== Zea mays LOC100216803 – Putative quinone-oxidoreductase homolog chloroplastic [B8A187] ==

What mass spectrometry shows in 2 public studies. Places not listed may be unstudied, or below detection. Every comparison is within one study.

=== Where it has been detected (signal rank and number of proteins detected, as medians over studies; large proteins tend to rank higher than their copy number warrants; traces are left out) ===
root — #1600 of 5200 (1 study)

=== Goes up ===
low nitrogen (10% N) vs high nitrogen (100% N), in leaves of popcorn inbred line P2 (high nitrogen use efficiency) at V6 stage: 5.9x (n=3)
low nitrogen (10% N) vs high nitrogen (100% N), in leaves of popcorn inbred line L80 (low nitrogen use efficiency) at V6 stage: 2.6x (n=3)